# Protein content of adult male rat brain after intracerebroventricular saline (rows 1–393 of 3933)

Brains were taken from adult male Sprague-Dawley rats one hour after a saline injection into the right lateral ventricle through an implanted cannula. These animals served as vehicle controls in a study of polymyxin B neurotoxicity. Proteins were digested and measured by label-free mass spectrometry.

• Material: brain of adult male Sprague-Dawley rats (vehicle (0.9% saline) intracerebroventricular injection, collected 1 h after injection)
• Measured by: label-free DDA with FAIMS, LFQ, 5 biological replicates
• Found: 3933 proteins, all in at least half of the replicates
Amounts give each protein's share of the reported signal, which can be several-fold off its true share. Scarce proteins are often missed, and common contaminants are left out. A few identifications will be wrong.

Rank	Gene	Description	Share (%)	Detected in
1	Mbp	Myelin basic protein	4.1	5/5
2	Tubb4b	Tubulin beta chain	4	5/5
3	Calm3/Calm2/Calm1	Calmodulin-3	3.9	5/5
4	Actg1	Actin, cytoplasmic 2	1.6	5/5
5	Gapdh	Glyceraldehyde-3-phosphate dehydrogenase	1.3	5/5
6	Pkm	Pyruvate kinase PKM	1.1	5/5
7	Dpysl2	Dihydropyrimidinase-related protein 2	1	5/5
8	Tuba1b	Tubulin alpha-1B chain	0.84	5/5
9	Basp1	Brain acid soluble protein 1	0.82	5/5
10	Plp1	Myelin proteolipid protein	0.79	5/5
11	Atp5f1b	ATP synthase F(1) complex catalytic subunit beta, mitochondrial	0.74	5/5
12	Tubb2a	Tubulin beta-2A chain	0.66	5/5
13	Atp1a2	Sodium/potassium-transporting ATPase subunit alpha-2	0.66	5/5
14	H1f2	H1.2 linker histone, cluster member	0.63	5/5
15	Hspa8	Heat shock cognate 71 kDa protein	0.57	5/5
16	Aldoa	Fructose-bisphosphate aldolase A	0.55	5/5
17	Mdh2	Malate dehydrogenase, mitochondrial	0.52	5/5
18	H3-3b	Histone H3.3	0.46	5/5
19	Hnrnpa2b1	Heterogeneous nuclear ribonucleoproteins A2/B1	0.45	5/5
20	Eno1	Alpha-enolase	0.45	5/5
21	Atp5f1a	ATP synthase F(1) complex subunit alpha, mitochondrial	0.43	5/5
22	Cox5a	Cytochrome c oxidase subunit 5A, mitochondrial	0.41	5/5
23	Aldoc	Fructose-bisphosphate aldolase C	0.39	5/5
24	Stxbp1	Syntaxin-binding protein 1	0.39	5/5
25	Ckb	Creatine kinase B-type	0.38	5/5
26	Got1	Aspartate aminotransferase, cytoplasmic	0.36	5/5
27	Ldhb	L-lactate dehydrogenase B chain	0.36	5/5
28	Thy1	Thy-1 membrane glycoprotein	0.35	5/5
29	Marcks	Myristoylated alanine-rich C-kinase substrate	0.35	5/5
30	Cnp	2',3'-cyclic-nucleotide 3'-phosphodiesterase	0.34	5/5
31	Atp1a3	Sodium/potassium-transporting ATPase subunit alpha-3	0.34	5/5
32	Gnao1	Guanine nucleotide-binding protein G(o) subunit alpha	0.33	5/5
33	Tppp	Tubulin polymerization-promoting protein	0.32	5/5
34	Ina	Alpha-internexin	0.31	5/5
35	Tubb5	Tubulin beta-5 chain	0.31	5/5
36	Cs	Citrate synthase, mitochondrial	0.29	5/5
37	Slc1a3	Excitatory amino acid transporter 1	0.29	5/5
38	Cltc	Clathrin heavy chain 1	0.26	5/5
39	Ppia	Peptidyl-prolyl cis-trans isomerase A	0.26	5/5
40	Got2	Aspartate aminotransferase, mitochondrial	0.25	5/5
41	Sod1	Superoxide dismutase [Cu-Zn]	0.25	5/5
42	Ywhaz	14-3-3 protein zeta/delta	0.24	5/5
43	Nme2	Nucleoside diphosphate kinase B	0.24	5/5
44	Mdh1	Malate dehydrogenase, cytoplasmic	0.23	5/5
45	Nefh	Neurofilament heavy polypeptide	0.23	5/5
46	Hsp90aa1	Heat shock protein HSP 90-alpha	0.23	5/5
47	Nefl	Neurofilament light polypeptide	0.23	5/5
48	H4c2	Histone H4	0.22	5/5
49	Hnrnpa3	Heterogeneous nuclear ribonucleoprotein A3	0.22	5/5
50	Hsp90ab1	Heat shock protein HSP 90-beta	0.21	5/5
51	S100b	Protein S100-B	0.21	5/5
52	Hspd1	60 kDa heat shock protein, mitochondrial	0.21	5/5
53	Pcp4	Calmodulin regulator protein PCP4	0.21	5/5
54	Cox5b	Cytochrome c oxidase subunit 5B, mitochondrial	0.21	5/5
55	Ak1	Adenylate kinase isoenzyme 1	0.2	5/5
56	Tubb4a	Tubulin beta chain	0.19	5/5
57	Snca	Alpha-synuclein	0.19	5/5
58	Syn2	Synapsin-2	0.19	5/5
59	Eno2	Gamma-enolase	0.19	5/5
60	Syn1	Synapsin-1	0.19	5/5
61	Prdx6	Peroxiredoxin-6	0.18	5/5
62	Glud1	Glutamate dehydrogenase 1, mitochondrial	0.18	5/5
63	Pebp1	Phosphatidylethanolamine-binding protein 1	0.17	5/5
64	Prdx2	Peroxiredoxin-2	0.17	5/5
65	Sptan1	Spectrin alpha chain, non-erythrocytic 1	0.17	5/5
66	Slc1a2	Amino acid transporter	0.17	5/5
67	Ndufa4	Cytochrome c oxidase subunit NDUFA4	0.17	5/5
68	Aco2	Aconitate hydratase, mitochondrial	0.17	5/5
69	Nsf	Vesicle-fusing ATPase	0.17	5/5
70	Atp1b1	Sodium/potassium-transporting ATPase subunit beta-1	0.17	5/5
71	Tpt1	Translationally-controlled tumor protein	0.17	5/5
72	Camk2a	Calcium/calmodulin-dependent protein kinase type II subunit alpha	0.16	5/5
73	Stx1b	Syntaxin-1B	0.16	5/5
74	Vdac1	Non-selective voltage-gated ion channel VDAC1	0.16	5/5
75	Eef1a1	Elongation factor 1-alpha 1	0.16	5/5
76	Gnb1	Guanine nucleotide-binding protein G(I)/G(S)/G(T) subunit beta-1	0.16	5/5
77	Slc25a4	ADP/ATP translocase 1	0.16	5/5
78	Arhgdia	Rho GDP-dissociation inhibitor 1	0.15	5/5
79	Hspa5	Endoplasmic reticulum chaperone BiP	0.15	5/5
80	Nefm	Neurofilament medium polypeptide	0.15	5/5
81	Ckmt1	Creatine kinase U-type, mitochondrial	0.15	5/5
82	Sptbn1	Spectrin beta chain	0.15	5/5
83	Gpi	Glucose-6-phosphate isomerase	0.15	5/5
84	Ube2n	Ubiquitin-conjugating enzyme E2 N	0.15	5/5
85	Epb41l3	Erythrocyte membrane protein band 4.1-like 3	0.14	5/5
86	Tpi1	Triosephosphate isomerase	0.14	5/5
87	Glul	Glutamine synthetase	0.14	5/5
88	Ywhae	14-3-3 protein epsilon	0.14	5/5
89	Park7	Parkinson disease protein 7 homolog	0.14	5/5
90	Calr	Calreticulin	0.14	5/5
91	A0A8I5ZXF1		0.14	5/5
92	Pea15	Astrocytic phosphoprotein PEA-15	0.14	5/5
93	Gpm6b	Glycoprotein m6b	0.14	5/5
94	Ncdn	Neurochondrin	0.14	5/5
95	Atp1a1	Sodium/potassium-transporting ATPase subunit alpha-1	0.13	5/5
96	Dnm2	dynamin GTPase	0.13	5/5
97	Pgam1	Phosphoglycerate mutase 1	0.13	5/5
98	Ldha	L-lactate dehydrogenase A chain	0.13	5/5
99	Gstm7	Glutathione S-transferase Mu 7	0.13	5/5
100	Rac1	Ras-related C3 botulinum toxin substrate 1	0.13	5/5
101	Uqcrc2	Cytochrome b-c1 complex subunit 2, mitochondrial	0.13	5/5
102	Crmp1	Dihydropyrimidinase-related protein 1	0.12	5/5
103	Map1a	Microtubule-associated protein 1A	0.12	5/5
104	Hpcal1	Hippocalcin-like protein 1	0.12	5/5
105	Cox6b1		0.12	5/5
106	Atp5pb	ATP synthase peripheral stalk subunit b, mitochondrial	0.12	5/5
107	Gnb2	Guanine nucleotide-binding protein G(I)/G(S)/G(T) subunit beta-2	0.12	5/5
108	Dlat	Dihydrolipoyllysine-residue acetyltransferase component of pyruvate dehydrogenase complex, mitochondrial	0.12	5/5
109	Atp5mf	ATP synthase F(0) complex subunit f, mitochondrial	0.12	5/5
110	Sv2a	Synaptic vesicle glycoprotein 2A	0.12	5/5
111	Slc25a22	Mitochondrial glutamate carrier 1	0.12	5/5
112	Map4	Microtubule-associated protein	0.12	5/5
113	Rps3a	Small ribosomal subunit protein eS1	0.11	5/5
114	Syt1	Synaptotagmin-1	0.11	5/5
115	Slc25a5	ADP/ATP translocase 2	0.11	5/5
116	Cltb	Clathrin light chain B	0.11	5/5
117	Gfap	Glial fibrillary acidic protein	0.11	5/5
118	Dync1h1	Cytoplasmic dynein 1 heavy chain 1	0.11	5/5
119	Cldn11	Claudin-11	0.11	5/5
120	Map2k1	Dual specificity mitogen-activated protein kinase kinase 1	0.11	5/5
121	Mapt	Microtubule-associated protein tau	0.11	5/5
122	Pfkm	ATP-dependent 6-phosphofructokinase, muscle type	0.11	5/5
123	Hint1	Adenosine 5'-monophosphoramidase HINT1	0.11	5/5
124	Mt-co2	Cytochrome c oxidase subunit 2	0.11	5/5
125	Tnr	Tenascin-R	0.11	5/5
126	Slc25a11	Mitochondrial 2-oxoglutarate/malate carrier protein	0.1	5/5
127	Cox4i1	Cytochrome c oxidase subunit 4 isoform 1, mitochondrial	0.1	5/5
128	Septin11	Septin-11	0.1	5/5
129	Sptbn2	Spectrin beta chain, non-erythrocytic 2	0.1	5/5
130	Rab6a	Ras-related protein Rab-6A	0.1	5/5
131	Tmsb4x	Thymosin beta-4	0.1	5/5
132	Slc25a3	Solute carrier family 25 member 3	0.1	5/5
133	Calb1	Calbindin	0.1	5/5
134	Cntn1	Contactin-1	0.1	5/5
135	Ndufa10	NADH dehydrogenase [ubiquinone] 1 alpha subcomplex subunit 10, mitochondrial	0.099	5/5
136	Idh3a	Isocitrate dehydrogenase [NAD] subunit alpha, mitochondrial	0.098	5/5
137	Dpysl5	Dihydropyrimidinase-related protein 5	0.098	5/5
138	Clta	Clathrin light chain A	0.097	5/5
139	Tuba4a	Tubulin alpha-4A chain	0.096	5/5
140	Cisd1	CDGSH iron-sulfur domain-containing protein 1	0.096	5/5
141	Gba1	Glucosylceramidase	0.096	5/5
142	Rps25	Small ribosomal subunit protein eS25	0.096	5/5
143	Cplx2	Complexin-2	0.095	5/5
144	Wdr1	WD repeat-containing protein 1	0.095	5/5
145	Atp2b2	Plasma membrane calcium-transporting ATPase 2	0.095	5/5
146	Mog	Myelin-oligodendrocyte glycoprotein	0.095	5/5
147	Idh3B	Isocitrate dehydrogenase [NAD] subunit beta, mitochondrial	0.095	5/5
148	Hnrnpa1	Heterogeneous nuclear ribonucleoprotein A1	0.094	5/5
149	Ndufs4	NADH dehydrogenase [ubiquinone] iron-sulfur protein 4, mitochondrial	0.094	5/5
150	Pygb	Glycogen phosphorylase, brain form	0.094	5/5
151	Map2	Microtubule-associated protein	0.093	5/5
152	Numbl	Numb-like protein	0.093	5/5
153	Ncam1	Neural cell adhesion molecule 1	0.093	5/5
154	Tpm3	Tropomyosin 3	0.093	5/5
155	Dnm1l	Dynamin-1-like protein	0.092	5/5
156	Cd47	Leukocyte surface antigen CD47	0.092	5/5
157	Ppp3ca	Protein phosphatase 3 catalytic subunit alpha	0.09	5/5
158	Vdac2	Non-selective voltage-gated ion channel VDAC2	0.089	5/5
159	Idh3g	Isocitrate dehydrogenase [NAD] subunit gamma 1, mitochondrial	0.089	5/5
160	Bcas1	Brain enriched myelin associated protein 1	0.088	5/5
161	Add2	Beta-adducin	0.088	5/5
162	Epb41l1	Band 4.1-like protein 1	0.088	5/5
163	Atp2b3	Plasma membrane calcium-transporting ATPase 3	0.087	5/5
164	Dynll1	Dynein light chain 1, cytoplasmic	0.087	5/5
165	Eif4a2	Eukaryotic initiation factor 4A-II	0.087	5/5
166	Rps27a/Ubc/Ubb/…	Ubiquitin-ribosomal protein eS31 fusion protein	0.087	5/5
167	Scrn1	Secernin-1	0.086	5/5
168	Rab3a	Ras-related protein Rab-3A	0.086	5/5
169	Ttyh1	Protein tweety homolog 1	0.086	5/5
170	Atp5f1e	ATP synthase F(1) complex subunit epsilon, mitochondrial	0.086	5/5
171	Rtn4	Reticulon-4	0.086	5/5
172	Ca2	Carbonic anhydrase 2	0.086	5/5
173	Csrp1	Cysteine and glycine-rich protein 1	0.085	5/5
174	Atp5f1d	ATP synthase F(1) complex subunit delta, mitochondrial	0.085	5/5
175	Nptn	Neuroplastin	0.085	5/5
176	Cycs	Cytochrome c, somatic	0.084	5/5
177	Napb	Beta-soluble NSF attachment protein	0.083	5/5
178	Immt	MICOS complex subunit Mic60	0.083	5/5
179	Cfl1	Cofilin-1	0.083	5/5
180	Opalin	Opalin	0.082	5/5
181	Slc12a5	Solute carrier family 12 member 5	0.082	5/5
182	Aqp4	Aquaporin-4	0.082	5/5
183	Ndufb8	NADH:ubiquinone oxidoreductase subunit B8	0.081	5/5
184	Dnm1	dynamin GTPase	0.081	5/5
185	Ppp2r1a	Protein phosphatase 2 scaffold subunit A alpha	0.08	5/5
186	Slc4a4	Anion exchange protein	0.08	5/5
187	Crabp1	Cellular retinoic acid-binding protein 1	0.08	5/5
188	Bsg	Basigin	0.079	5/5
189	Cyc1	Cytochrome c-1	0.078	5/5
190	Prdx5	Peroxiredoxin-5, mitochondrial	0.078	5/5
191	Cmpk1	UMP-CMP kinase	0.077	5/5
192	Gpm6a	Neuronal membrane glycoprotein M6-a	0.076	5/5
193	Bcan	Brevican core protein	0.076	5/5
194	Tubb3	Tubulin beta-3 chain	0.076	5/5
195	Ogdh	2-oxoglutarate dehydrogenase complex component E1	0.075	5/5
196	Tf	Signal recognition particle receptor subunit beta	0.075	5/5
197	Gpd1	Glycerol-3-phosphate dehydrogenase [NAD(+)], cytoplasmic	0.075	5/5
198	Arf1/Arf3	ADP-ribosylation factor 1	0.075	5/5
199	Myl6	Myl6 protein	0.074	5/5
200	Ncald	Neurocalcin-delta	0.074	5/5
201	Txn	Thioredoxin	0.074	5/5
202	Atp1b2	Sodium/potassium-transporting ATPase subunit beta-2	0.073	5/5
203	Ap2a1	AP-2 complex subunit alpha	0.073	5/5
204	Uchl1	Ubiquitin carboxyl-terminal hydrolase isozyme L1	0.073	5/5
205	Cap1	Adenylyl cyclase-associated protein 1	0.073	5/5
206	Pacsin1	Protein kinase C and casein kinase substrate in neurons protein 1	0.073	5/5
207	H1-0	Histone H1.0	0.073	5/5
208	Sh3gl2	Endophilin-A1	0.072	5/5
209	Marcksl1	MARCKS-related protein	0.071	5/5
210	C1qbp	Complement component 1 Q subcomponent-binding protein, mitochondrial	0.071	5/5
211	Ndrg2	NDRG family member 2	0.071	5/5
212	Hapln1	Hyaluronan and proteoglycan link protein 1	0.071	5/5
213	Septin5	Septin-5	0.071	5/5
214	Sfxn3	Sideroflexin-3	0.068	5/5
215	Calb2	Calretinin	0.068	5/5
216	Uqcrq	Cytochrome b-c1 complex subunit 8	0.067	5/5
217	Atp5po	ATP synthase peripheral stalk subunit OSCP, mitochondrial	0.067	5/5
218	Slc6a11	Sodium- and chloride-dependent GABA transporter 3	0.067	5/5
219	Ap2b1	AP-2 complex subunit beta	0.066	5/5
220	Rab2b	small monomeric GTPase	0.066	5/5
221	Pdha1l1	Pyruvate dehydrogenase E1 component subunit alpha	0.066	5/5
222	Gstm1	Glutathione S-transferase Mu 1	0.066	5/5
223	Snap91	Clathrin coat assembly protein AP180	0.066	5/5
224	Hnrnpu	Heterogeneous nuclear ribonucleoprotein U	0.066	5/5
225	Oxct1	Succinyl-CoA:3-ketoacid coenzyme A transferase 1, mitochondrial	0.066	5/5
226	Fabp5	Fatty acid-binding protein 5	0.065	5/5
227	Otub1	Ubiquitin thioesterase OTUB1	0.065	5/5
228	Hspe1	10 kDa heat shock protein, mitochondrial	0.065	5/5
229	Mpp2	MAGUK p55 subfamily member 2	0.065	5/5
230	Ndufs1	NADH-ubiquinone oxidoreductase 75 kDa subunit, mitochondrial	0.065	5/5
231	Atp6v1a	V-type proton ATPase catalytic subunit A	0.064	5/5
232	Ppp3r1	Calcineurin subunit B type 1	0.064	5/5
233	Ahcy	Adenosylhomocysteinase	0.064	5/5
234	Eef1a2	Elongation factor 1-alpha 2	0.064	5/5
235	Mapk1	Mitogen-activated protein kinase 1	0.064	5/5
236	Matr3	Matrin-3	0.063	5/5
237	Gnai2	Guanine nucleotide-binding protein G(i) subunit alpha-2	0.063	5/5
238	Rtn1	Reticulon	0.063	5/5
239	Dock4	Dedicator of cytokinesis protein 4	0.063	5/5
240	Eef2	Elongation factor 2	0.063	5/5
241	Adam22	ADAM metallopeptidase domain 22	0.063	5/5
242	Pdia3	Protein disulfide-isomerase A3	0.063	5/5
243	Dlst	Dihydrolipoyllysine-residue succinyltransferase component of 2-oxoglutarate dehydrogenase complex, mitochondrial	0.062	5/5
244	Phyhipl	Phytanoyl-CoA hydroxylase-interacting protein-like	0.062	5/5
245	Atp6v1c1	V-type proton ATPase subunit C 1	0.062	5/5
246	Map6	Microtubule-associated protein 6	0.062	5/5
247	Tkt	Transketolase	0.062	5/5
248	Fh	Fumarate hydratase, mitochondrial	0.061	5/5
249	Cadm3	Cell adhesion molecule 3	0.061	5/5
250	Dpysl4	Dihydropyrimidinase-related protein 4	0.061	5/5
251	Auh	Methylglutaconyl-CoA hydratase, mitochondrial	0.061	5/5
252	Canx	Calnexin	0.061	5/5
253	Gad2	Glutamate decarboxylase 2	0.06	5/5
254	Atp6v0d1	V-type proton ATPase subunit	0.06	5/5
255	Stmn1	Stathmin	0.06	5/5
256	Septin8	Septin-8	0.06	5/5
257	Vim	Vimentin	0.059	5/5
258	Sdha	Succinate dehydrogenase [ubiquinone] flavoprotein subunit, mitochondrial	0.059	5/5
259	Rab1A	Ras-related protein Rab-1A	0.059	5/5
260	Snap25	Synaptosomal-associated protein 25	0.058	5/5
261	Gja1	Gap junction alpha-1 protein	0.058	5/5
262	Tpr	Nucleoprotein TPR	0.058	5/5
263	Slc17a7	Vesicular glutamate transporter 1	0.058	5/5
264	Ap2m1	AP-2 complex subunit mu	0.057	5/5
265	Fscn1	Fascin	0.056	5/5
266	Gap43	Neuromodulin	0.056	5/5
267	Atp6v1b2	V-type proton ATPase subunit B, brain isoform	0.056	5/5
268	Pgk1	Phosphoglycerate kinase 1	0.056	5/5
269	Atp5f1c	ATP synthase F(1) complex subunit gamma, mitochondrial	0.056	5/5
270	Ahcyl1	S-adenosylhomocysteine hydrolase-like protein 1	0.055	5/5
271	Atp5me	ATP synthase F(0) complex subunit e, mitochondrial	0.055	5/5
272	L1cam	Neural cell adhesion molecule L1	0.055	5/5
273	Tufm	Elongation factor Tu, mitochondrial	0.055	5/5
274	Bin1	Myc box-dependent-interacting protein 1	0.055	5/5
275	Hepacam	Hepatic and glial cell adhesion molecule	0.055	5/5
276	Rab2a	Ras-related protein Rab-2A	0.055	5/5
277	Napg	Gamma-soluble NSF attachment protein	0.055	5/5
278	Pfn1	Profilin-1	0.054	5/5
279	Txnl1	Thioredoxin-like protein 1	0.054	5/5
280	Eef1d	Elongation factor 1-delta	0.054	5/5
281	Cacna2d1	Calcium voltage-gated channel auxiliary subunit alpha2delta 1	0.054	5/5
282	Uqcrfs1	Cytochrome b-c1 complex subunit Rieske, mitochondrial	0.053	5/5
283	Scp2	Sterol carrier protein 2	0.053	5/5
284	Gdi2	Rab GDP dissociation inhibitor beta	0.053	5/5
285	Vcan	Versican core protein	0.053	5/5
286	Tst	Thiosulfate sulfurtransferase	0.053	5/5
287	Pgm1	Phosphoglucomutase-1	0.053	5/5
288	Col6a3	Collagen alpha-3(VI) chain	0.052	5/5
289	Hsp90b1	Endoplasmin	0.052	5/5
290	Pdhb	Pyruvate dehydrogenase E1 component subunit beta, mitochondrial	0.052	5/5
291	Ap2a2	AP-2 complex subunit alpha-2	0.052	5/5
292	Ctsd	Cathepsin D	0.052	5/5
293	Rhob	Rho-related GTP-binding protein RhoB	0.052	5/5
294	Ndufb9	NADH dehydrogenase [ubiquinone] 1 beta subcomplex subunit 9	0.051	5/5
295	Crnkl1	Crooked neck-like protein 1	0.051	3/5
296	Ywhaq	14-3-3 protein theta	0.051	5/5
297	Cox6c2	Cytochrome c oxidase subunit 6C-2	0.051	5/5
298	Cct4	T-complex protein 1 subunit delta	0.051	5/5
299	Bpnt1	3'(2'),5'-bisphosphate nucleotidase 1	0.051	5/5
300	Suclg1	Succinate--CoA ligase [ADP/GDP-forming] subunit alpha, mitochondrial	0.05	5/5
301	Stmn2	Stathmin-2	0.05	5/5
302	Sucla2	Succinyl-CoA ligase subunit beta	0.05	5/5
303	Rplp2	Large ribosomal subunit protein P2	0.05	5/5
304	Aldh5a1	Succinate-semialdehyde dehydrogenase, mitochondrial	0.05	5/5
305	Septin7	Septin-7	0.049	5/5
306	Actr3	Actin-related protein 3	0.049	5/5
307	Gdi1	Rab GDP dissociation inhibitor alpha	0.049	5/5
308	Mtch1	Mitochondrial carrier homolog 1	0.048	5/5
309	Arpc1a	Actin-related protein 2/3 complex subunit 1A	0.048	5/5
310	Tuba1a	Tubulin alpha-1A chain	0.048	5/5
311	Arpc2	Actin-related protein 2/3 complex subunit 2	0.048	5/5
312	Tomm70	Mitochondrial import receptor subunit TOM70	0.047	5/5
313	Hnrnpl	Heterogeneous nuclear ribonucleoprotein L	0.047	5/5
314	Ntm	Neurotrimin	0.047	5/5
315	Capza2	F-actin-capping protein subunit alpha-2	0.047	5/5
316	Vapb	Vesicle-associated membrane protein-associated protein B	0.046	5/5
317	Hibadh	3-hydroxyisobutyrate dehydrogenase, mitochondrial	0.046	5/5
318	Hspa4	Heat shock 70 kDa protein 4	0.046	5/5
319	Cdh2	Cadherin-2	0.046	5/5
320	Prps1	Ribose-phosphate pyrophosphokinase 1	0.046	5/5
321	Rap1b	Ras-related protein Rap-1b	0.046	5/5
322	Fasn	Fatty acid synthase	0.046	5/5
323	Pfkl	ATP-dependent 6-phosphofructokinase, liver type	0.045	5/5
324	Abat	4-aminobutyrate aminotransferase, mitochondrial	0.045	5/5
325	Nfasc	Neurofascin	0.045	5/5
326	Aldh6a1	Methylmalonate-semialdehyde/malonate-semialdehyde dehydrogenase [acylating], mitochondrial	0.045	5/5
327	Gmfb	Glia maturation factor beta	0.045	5/5
328	Pfkp	ATP-dependent 6-phosphofructokinase, platelet type	0.045	5/5
329	Atp6v0a1	V-type proton ATPase 116 kDa subunit a 1	0.044	5/5
330	Cct6a	Chaperonin containing TCP1 subunit 6A	0.044	5/5
331	Hpx	Hemopexin	0.044	5/5
332	Hebp1	Heme-binding protein 1	0.044	5/5
333	Amph	Amphiphysin	0.044	5/5
334	Camk2b	Calcium/calmodulin-dependent protein kinase type II subunit beta	0.044	5/5
335	Itpr1	Inositol 1,4,5-trisphosphate-gated calcium channel ITPR1	0.044	5/5
336	Hprt1	Hypoxanthine-guanine phosphoribosyltransferase	0.044	5/5
337	Palm	Paralemmin-1	0.044	5/5
338	Dnajc5	DnaJ homolog subfamily C member 5	0.044	5/5
339	Hspa9	Stress-70 protein, mitochondrial	0.043	5/5
340	Pitpna	Phosphatidylinositol transfer protein alpha isoform	0.043	5/5
341	Pvalb	Parvalbumin alpha	0.043	5/5
342	Dld	Dihydrolipoyl dehydrogenase, mitochondrial	0.043	5/5
343	Dpysl3	Dihydropyrimidinase-related protein 3	0.043	5/5
344	Scamp5	Secretory carrier-associated membrane protein 5	0.043	5/5
345	Psma5	Proteasome subunit alpha type-5	0.043	5/5
346	Gda	Guanine deaminase	0.043	5/5
347	Npm1	Nucleophosmin	0.043	5/5
348	Cadm4	Cell adhesion molecule 4	0.042	5/5
349	Atp2b4	Plasma membrane calcium-transporting ATPase 4	0.042	5/5
350	Coro1a	Coronin-1A	0.042	5/5
351	Nrcam	Neuronal cell adhesion molecule	0.042	5/5
352	Tmsb10	Thymosin beta-10	0.042	4/5
353	Anp32a	Acidic leucine-rich nuclear phosphoprotein 32 family member A	0.042	5/5
354	Cyfip2	Cytoplasmic FMR1-interacting protein	0.042	5/5
355	Cttn	Src substrate cortactin	0.042	5/5
356	Cct2	T-complex protein 1 subunit beta	0.041	5/5
357	Synj1	Synaptojanin-1	0.041	5/5
358	Lsamp	Limbic system-associated membrane protein	0.041	5/5
359	Aldh2	Aldehyde dehydrogenase, mitochondrial	0.041	5/5
360	Gng3	Guanine nucleotide-binding protein subunit gamma	0.041	5/5
361	Ppm1a	Protein phosphatase 1A	0.041	5/5
362	Eif5a	Eukaryotic translation initiation factor 5A-1	0.041	5/5
363	P4hb	Protein disulfide-isomerase	0.041	5/5
364	Hnrnpd	Heterogeneous nuclear ribonucleoprotein D0	0.041	5/5
365	Hk1	Hexokinase-1	0.041	5/5
366	Atp6v1h	V-type proton ATPase subunit H	0.041	5/5
367	Ywhah	14-3-3 protein eta	0.041	5/5
368	Prdx3	Thioredoxin-dependent peroxide reductase, mitochondrial	0.041	5/5
369	Ran	GTP-binding nuclear protein Ran	0.041	5/5
370	Sirt2	NAD-dependent protein deacetylase sirtuin-2	0.041	5/5
371	Rps4x	Small ribosomal subunit protein eS4	0.04	5/5
372	Atp6v1e1	V-type proton ATPase subunit E 1	0.04	5/5
373	Rcn2	Reticulocalbin-2	0.04	5/5
374	Atp2a2	Sarcoplasmic/endoplasmic reticulum calcium ATPase 2	0.04	5/5
375	Slc8a2	Sodium/calcium exchanger 2	0.04	5/5
376	Ptprz1	Receptor-type tyrosine-protein phosphatase zeta	0.04	5/5
377	Crym	Ketimine reductase mu-crystallin	0.04	5/5
378	Acat1	Acetyl-CoA acetyltransferase, mitochondrial	0.04	5/5
379	Bmpr2	Receptor protein serine/threonine kinase	0.04	5/5
380	Ywhag	14-3-3 protein gamma	0.04	5/5
381	Cand1	Cullin-associated NEDD8-dissociated protein 1	0.04	5/5
382	Anxa5	Annexin A5	0.04	5/5
383	Oat	Ornithine aminotransferase, mitochondrial	0.04	5/5
384	Atp5pd	ATP synthase peripheral stalk subunit d, mitochondrial	0.04	5/5
385	Ywhab	14-3-3 protein beta/alpha	0.04	5/5
386	Asap1	Arf-GAP with SH3 domain, ANK repeat and PH domain-containing protein 1	0.04	5/5
387	Hp	Haptoglobin	0.04	5/5
388	Tagln3	Transgelin-3	0.039	5/5
389	Acly	ATP-citrate synthase	0.039	5/5
390	Cse1l	Exportin-2	0.039	5/5
391	Ddt	D-dopachrome decarboxylase	0.039	5/5
392	C3	Complement C3	0.039	5/5
393	Prkar1a	cAMP-dependent protein kinase type I-alpha regulatory subunit	0.039	5/5

Myelin basic protein, proteolipid protein and CNP rank high, reflecting the myelinated white matter in whole-brain tissue, alongside tubulins, calmodulin and glycolytic enzymes.